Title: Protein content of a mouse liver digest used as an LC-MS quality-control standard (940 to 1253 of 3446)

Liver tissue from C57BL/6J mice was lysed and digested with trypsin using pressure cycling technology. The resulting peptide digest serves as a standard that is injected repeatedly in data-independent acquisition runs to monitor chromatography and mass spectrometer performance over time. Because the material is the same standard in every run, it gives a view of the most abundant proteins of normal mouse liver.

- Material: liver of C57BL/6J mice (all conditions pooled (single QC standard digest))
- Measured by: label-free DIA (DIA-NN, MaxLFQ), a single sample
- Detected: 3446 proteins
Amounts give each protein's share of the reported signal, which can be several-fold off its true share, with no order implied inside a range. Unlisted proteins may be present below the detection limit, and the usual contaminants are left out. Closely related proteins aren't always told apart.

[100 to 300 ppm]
- Abcb11 [Q9QY30]
- Acaca [Q5SWU9]
- Acad9 [Q8JZN5]
- Acadsb [Q9DBL1]
- Acot1 [O55137]
- Acy1 [Q99JW2]
- Ahsa1 [Q8BK64]
- Aimp1 [P31230]
- Akr1b1 [P45376]
- Anxa4 [P97429]
- Anxa7 [Q07076]
- Ap1b1 [O35643]
- Ap2a1 [P17426]
- Ap2a2 [P17427]
- Ap2b1 [Q9DBG3]
- Ap2m1 [P84091]
- Apeh [Q8R146]
- Arcn1 [Q5XJY5]
- Arf6 [P62331]
- Arpc5l [Q9D898]
- Asgr1 [P34927]
- Atic [Q9CWJ9]
- Atp6v0d1 [P51863]
- C3 [P01027]
- Capzb [P47757]
- Ccs [Q9WU84]
- Cct7 [P80313]
- Chchd3 [Q9CRB9]
- Clic4 [Q9QYB1]
- Clpp [O88696]
- Cluh [Q5SW19]
- Clybl [Q8R4N0]
- Cnpy2 [Q9QXT0]
- Copg1 [Q9QZE5]
- Copz1 [P61924]
- Coro1b [Q9WUM3]
- Cpq [Q9WVJ3]
- Cttn [Q60598]
- Cyp8b1 [O88962]
- Ddx39b [Q9Z1N5]
- Derl1 [Q99J56]
- Dnajc3 [Q91YW3]
- Eci3 [Q78JN3]
- Ehd1 [Q9WVK4]
- Eif3b [Q8JZQ9]
- Eif3c [Q8R1B4]
- Eif3h [Q91WK2]
- Eif4e [P63073]
- Elob [P62869]
- Elovl2 [Q9JLJ4]
- Erp29 [P57759]
- Erp44 [Q9D1Q6]
- Fahd2a [Q3TC72]
- Fam25a [Q8CF02]
- Farsb [Q9WUA2]
- Fgb [Q8K0E8]
- Fkbp1a [P26883]
- Fkbp4 [P30416]
- Flad1 [Q8R123]
- Flnb [Q80X90]
- G3bp1 [P97855]
- G3bp2 [P97379]
- Gnai2 [P08752]
- Gnpnat1 [Q9JK38]
- Gps1 [Q99LD4]
- Gsta2 [P10648]
- Gstt2 [Q61133]
- H1-5 [P43276]
- Hmgn5 [Q9JL35]
- Hp [Q61646]
- Hsd3b7 [Q9EQC1]
- Hspb8 [Q9JK92]
- Idh3g [P70404]
- Ido2 [Q8R0V5]
- Ilf3 [Q9Z1X4]
- Isoc1 [Q91V64]
- Manf [Q9CXI5]
- Mgll [O35678]
- Mydgf [Q9CPT4]
- Naxe [Q8K4Z3]
- Ndrg1 [Q62433]
- Ndufa11 [Q9D8B4]
- Ndufb4 [Q9CQC7]
- Ndufb6 [Q3UIU2]
- Nomo1 [Q6GQT9]
- Nono [Q99K48]
- Ociad1 [Q9CRD0]
- Oplah [Q8K010]
- Osbp [Q3B7Z2]
- Otub1 [Q7TQI3]
- Pcyt2 [Q922E4]
- Pfdn1 [Q9CWM4]
- Pfkfb1 [P70266]
- Plec [Q9QXS1]
- Ppa2 [Q91VM9]
- Preb [Q9WUQ2]
- Psmd3 [P14685]
- Q5EBG8, Uncharacterized protein C1orf50 homolog
- Rab1b [Q9D1G1]
- Ranbp2 [Q9ERU9]
- Rbm47 [Q91WT8]
- Retsat [Q64FW2]
- Rmdn3 [Q3UJU9]
- Samm50 [Q8BGH2]
- Sec11a [Q9R0P6]
- Sec24a [Q3U2P1]
- Serbp1 [Q9CY58]
- Serpina3k [P07759]
- Slc67a1 [Q78KK3]
- Snrpd2 [P62317]
- Snx3 [O70492]
- Srm [Q64674]
- Srsf1 [Q6PDM2]
- Stbd1 [Q8C7E7]
- Steap4 [Q923B6]
- Tardbp [Q921F2]
- Tcerg1 [Q8CGF7]
- Tecr [Q9CY27]
- Timm9 [Q9WV98]
- Tmed9 [Q99KF1]
- Tmem33 [Q9CR67]
- Tpm3 [P21107]
- Tpp1 [O89023]
- Twf1 [Q91YR1]
- Ufm1 [P61961]
- Vcl [Q64727]
- Ybx1 [P62960]

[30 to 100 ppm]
- Abcc2 [Q8VI47]
- Acbd5 [Q5XG73]
- Acp5 [Q05117]
- Adhfe1 [Q8R0N6]
- Ahcyl1 [Q80SW1]
- Ahcyl2 [Q68FL4]
- Akr1e2 [Q9DCT1]
- Aldh16a1 [Q571I9]
- Amt [Q8CFA2]
- Anapc7 [Q9WVM3]
- Anpep [P97449]
- Anxa11 [P97384]
- Anxa2 [P07356]
- Apoo [Q9DCZ4]
- Aqp1 [Q02013]
- Arl8a [Q8VEH3]
- Arpc1a [Q9R0Q6]
- Arpc1b [Q9WV32]
- Asah1 [Q9WV54]
- Asph [Q8BSY0]
- Atad3a [Q925I1]
- Atl3 [Q91YH5]
- Bzw1 [Q9CQC6]
- C1qbp [O35658]
- Caprin1 [Q60865]
- Capza2 [P47754]
- Ccdc93 [Q7TQK5]
- Ckb [Q04447]
- Clta [O08585]
- Col6a1 [Q04857]
- Cope [O89079]
- Coq7 [P97478]
- Cpne3 [Q8BT60]
- Cse1l [Q9ERK4]
- Ctnna1 [P26231]
- Ctnnb1 [Q02248]
- Ctsh [P49935]
- Cyp2c37 [P56654]
- Cyp51a1 [Q8K0C4]
- Dad1 [P61804]
- Dap3 [Q9ER88]
- Ddb1 [Q3U1J4]
- Ddi2 [A2ADY9]
- Ddx1 [Q91VR5]
- Ddx5 [Q61656]
- Dhx15 [O35286]
- Dhx9 [O70133]
- Dnaja1 [P63037]
- Dnaja3 [Q99M87]
- Dnajb11 [Q99KV1]
- Dnajc11 [Q5U458]
- Dnm1l [Q8K1M6]
- Dnm2 [P39054]
- Dpp3 [Q99KK7]
- Ehd3 [Q9QXY6]
- Ehd4 [Q9EQP2]
- Eif2s2 [Q99L45]
- Eif3d [O70194]
- Eif3f [Q9DCH4]
- Eif3i [Q9QZD9]
- Eif3l [Q8QZY1]
- Eif3m [Q99JX4]
- Eif4g1 [Q6NZJ6]
- Eif5 [P59325]
- Enpep [P16406]
- Faf2 [Q3TDN2]
- Flot1 [O08917]
- Fus [P56959]
- Gcat [O88986]
- Gdi1 [P50396]
- Get3 [O54984]
- Gfus [P23591]
- Gldc [Q91W43]
- Glrx [Q9QUH0]
- Glrx3 [Q9CQM9]
- Gne [Q91WG8]
- Gpam [Q61586]
- Gpd2 [Q64521]
- Gphn [Q8BUV3]
- Grb2 [Q60631]
- Gsdmd [Q9D8T2]
- Gspt1 [Q8R050]
- H2-D1 [P01899]
- Hars1 [Q61035]
- Hdhd2 [Q3UGR5]
- Hpgd [Q8VCC1]
- Hrg [Q9ESB3]
- Hsdl2 [Q2TPA8]
- Idi1 [P58044]
- Impa1 [O55023]
- Impdh2 [P24547]
- Irgm1 [Q60766]
- Itih4 [A6X935]
- Khsrp [Q3U0V1]
- Kng1 [O08677]
- Lgals1 [P16045]
- Lima1 [Q9ERG0]
- Lonp2 [Q9DBN5]
- Lrp1 [Q91ZX7]
- Lrpprc [Q6PB66]
- Lsm3 [P62311]
- Lypla2 [Q9WTL7]
- Macrod1 [Q922B1]
- Magt1 [Q9CQY5]
- Map2k1 [P31938]
- Mapre1 [Q61166]
- Mbl1 [P39039]
- Mcts1 [Q9DB27]
- Mlec [Q6ZQI3]
- Mrpl12 [Q9DB15]
- Mrps28 [Q9CY16]
- Msn [P26041]
- Mtpn [P62774]
- Mtx1 [P47802]
- Mup1 [P11588]
- Mvp [Q9EQK5]
- Myh11 [O08638]
- Myo18a [Q9JMH9]
- Ncln [Q8VCM8]
- Ndufa6 [Q9CQZ5]
- Ndufs5 [Q99LY9]
- Ndufs6 [P52503]
- Nipsnap3b [Q9CQE1]
- Nucb1 [Q02819]
- Odr4 [Q4PJX1]
- Pals2 [Q9JLB0]
- Papss2 [O88428]
- Paqr9 [Q6TCG2]
- Pdcd6 [P12815]
- Pdcd6ip [Q9WU78]
- Pgm3 [Q9CYR6]
- Pigr [O70570]
- Pitpnb [P53811]
- Pkm [P52480]
- Plg [P20918]
- Poldip2 [Q91VA6]
- Ppid [Q9CR16]
- Ppp1cb [P62141]
- Ppp2cb [P62715]
- Prep [Q9QUR6]
- Prodh2 [Q8VCZ9]
- Prps1 [Q9D7G0]
- Psmb3 [Q9R1P1]
- Psmb7 [P70195]
- Psmc5 [P62196]
- Ptgr2 [Q8VDQ1]
- Ptprf [A2A8L5]
- Pycr3 [Q9DCC4]
- Qars1 [Q8BML9]
- Rab2a [P53994]
- Rab6a [P35279]
- Rab8a [P55258]
- Rab9a [Q9R0M6]
- Rars1 [Q9D0I9]
- Rbbp7 [Q60973]
- Rbm12 [Q8R4X3]
- Rbm39 [Q8VH51]
- Rbp4 [Q00724]
- Rpl28 [P41105]
- Rpl37a [P61514]
- Sacm1l [Q9EP69]
- Sars1 [P26638]
- Scarb1 [Q61009]
- Scrn2 [Q8VCA8]
- Sec13 [Q9D1M0]
- Serpina1e [Q00898]
- Sf3b1 [Q99NB9]
- Sf3b3 [Q921M3]
- Shpk [Q9D5J6]
- Snx2 [Q9CWK8]
- Spcs2 [Q9CYN2]
- Sptbn1 [Q62261]
- Srpra [Q9DBG7]
- Tfam [P40630]
- Timm50 [Q9D880]
- Timm8b [P62077]
- Tln1 [P26039]
- Tmpo [Q61033]
- Trafd1 [Q3UDK1]
- Txndc17 [Q9CQM5]
- Ufc1 [Q9CR09]
- Ufd1 [P70362]
- Uggt1 [Q6P5E4]
- Vapa [Q9WV55]
- Vps29 [Q9QZ88]
- Wars1 [P32921]
- Ywhah [P68510]